Proteasome subunit beta (psmb2.L) in Xenopus laevis

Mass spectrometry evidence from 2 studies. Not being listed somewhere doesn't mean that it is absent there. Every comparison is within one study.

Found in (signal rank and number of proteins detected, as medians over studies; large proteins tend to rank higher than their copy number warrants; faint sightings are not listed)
- D11 blastomere | no. 270 of 430 (1 study)

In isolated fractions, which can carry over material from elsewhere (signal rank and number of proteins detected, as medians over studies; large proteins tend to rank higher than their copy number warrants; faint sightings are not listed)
- egg extract, sucrose gradient fraction | no. 28 of 2000 (1 study)
- D11 blastomere, aspirated subcellular portion | no. 250 of 1200 (1 study)